Zinc-type alcohol dehydrogenase-like protein (SAUSA300_2146), Staphylococcus aureus

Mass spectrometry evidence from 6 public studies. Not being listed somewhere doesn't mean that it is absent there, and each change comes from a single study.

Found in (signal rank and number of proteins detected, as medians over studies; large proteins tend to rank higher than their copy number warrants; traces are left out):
  cultured cells	no. 700 of 1500 (5 studies, 540 to 1100)

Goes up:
  6 h vs 3 h of growth, in cells of Staphylococcus aureus USA300 LAC grown in TSB: 1.5x (n=4)
  16 h vs 3 h of growth, in cells of Staphylococcus aureus USA300 LAC grown in TSB: 2.8x (n=4)
  cefazolin (16 µg/mL) vs untreated, in Staphylococcus aureus USA300 JE2 cultures in BHI broth: 1.7x (n=3)